Caenorhabditis elegans pat-6, Paralyzed arrest at two-fold protein 6

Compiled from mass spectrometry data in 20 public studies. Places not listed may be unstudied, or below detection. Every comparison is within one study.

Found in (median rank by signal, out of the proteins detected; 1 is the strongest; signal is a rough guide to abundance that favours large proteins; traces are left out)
  L4 larva	no. 980 of 6000 (1 study)
  young adult	no. 1200 of 5200 (2 studies, 930 to 1600)
  whole animal	no. 1300 of 4700 (4 studies, 140 to 1500)
  whole body	no. 1600 of 5200 (6 studies, 1200 to 2300)
  whole organism	no. 1500 of 3800 (7 studies, 390 to 2600)
  dauer larva	no. 1700 of 3100 (1 study)
  larva	no. 1900 of 3300 (1 study)

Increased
  whole adult Caenorhabditis elegans worms fed E. coli HT115; adult day 12 vs adult day 2, both control RNAi: 1.5-fold (n=5)
  whole wild-type Caenorhabditis elegans worms grown on E. coli; metformin (100 mM) vs untreated, in wild-type worms: 1.6-fold (n=3)

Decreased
  soluble fraction of lysate from non-synchronized hsp-17 deletion Caenorhabditis elegans heated at 37 °C; added Hsp17 vs no added chaperone: 1.5-fold (n=4)
  insoluble fraction of lysate from non-synchronized hsp-17 deletion Caenorhabditis elegans heated at 37 °C; added Sip1 vs no added chaperone: 1.5-fold (n=4)